## CPSF6 – Cleavage and polyadenylation specificity factor subunit 6 in Sus scrofa

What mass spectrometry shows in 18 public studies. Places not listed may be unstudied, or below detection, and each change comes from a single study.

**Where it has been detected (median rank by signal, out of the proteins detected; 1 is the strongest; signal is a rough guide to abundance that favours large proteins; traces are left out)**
pituitary gland	rank 830 of 6400 (1 study)
endometrium	rank 1100 of 5100 (1 study)
pancreatic ductal organoids	rank 1500 of 8300 (1 study)
IPEC-J2 cells (Sus scrofa with Salmonella enterica)	rank 760 of 2100 (1 study)
peripheral blood mononuclear cells	rank 940 of 2800 (1 study)
airway leukocytes	rank 940 of 2400 (1 study)
stomach fundus	rank 950 of 2400 (1 study)
IPEC-J2 cells	rank 970 of 2000 (1 study)
lung	rank 1400 of 4200 (2 studies, 1100 to 1700)
anterior pituitary cells	rank 1700 of 6400 (1 study)
pancreas	rank 2000 of 6500 (2 studies, 1900 to 2000)
lung	rank 1700 of 4600 (1 study)
ileum	rank 1600 of 3300 (1 study)
longissimus dorsi muscle	rank 2000 of 5100 (1 study)
right atrium	rank 2100 of 5200 (1 study)
left atrium	rank 2100 of 5200 (1 study)
liver	rank 2300 of 5600 (1 study)
duodenum	rank 2000 of 3500 (1 study)
right ventricle	rank 2500 of 5000 (1 study)
cecum	rank 2100 of 3500 (1 study)
cerebral cortex	rank 2400 of 4600 (1 study)
lung lower lobe	rank 2000 of 3200 (1 study)
jejunum	rank 2200 of 3500 (1 study)
lung upper lobe	rank 2000 of 2900 (1 study)
kidney	rank 2300 of 3300 (1 study)
left ventricle	rank 2900 of 5000 (1 study)

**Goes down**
6 months vs 0 months old, large-body Lijiang pigs [longissimus dorsi muscle of large-body Lijiang pigs]: 2.9-fold (n=3)
6 months vs 0 months old, small-body Lijiang pigs [longissimus dorsi muscle of small-body Lijiang pigs]: 2.1-fold (n=3)